sec-22 – Yeast SEC homolog, Caenorhabditis elegans

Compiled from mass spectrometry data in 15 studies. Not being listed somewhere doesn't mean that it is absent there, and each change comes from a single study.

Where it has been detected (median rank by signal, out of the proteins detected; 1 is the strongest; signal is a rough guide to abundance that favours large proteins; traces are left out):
* young adult — #1200 of 5200 (2 studies, 980 to 1400)
* intestine — #1100 of 2100 (1 study)
* larva — #1700 of 3300 (1 study)
* whole animal — #2200 of 5500 (2 studies, 2000 to 2500)
* whole organism — #2200 of 5100 (3 studies, 1200 to 3500)
* whole body — #2300 of 5100 (4 studies, 1900 to 3400)
* dauer larva — #2100 of 3100 (1 study)

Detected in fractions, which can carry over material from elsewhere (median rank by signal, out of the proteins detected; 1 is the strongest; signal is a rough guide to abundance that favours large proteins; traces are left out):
* whole animal, polysomes — #800 of 2900 (1 study)

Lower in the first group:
* soluble fraction of lysate from non-synchronized hsp-17 deletion Caenorhabditis elegans heated at 37 °C | added Sip1 vs no added chaperone | 1.5x (n=4)
* whole adult C. elegans worms | day 5 vs day 1 of adulthood, wild type | 2x (n=4)

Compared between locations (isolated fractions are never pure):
* Caenorhabditis elegans | gonad vs intestine, tissue pooled from five worms | quantified only in intestine, 5 worms (n=4)
* Caenorhabditis elegans | gonad vs intestine | quantified only in intestine (n=3)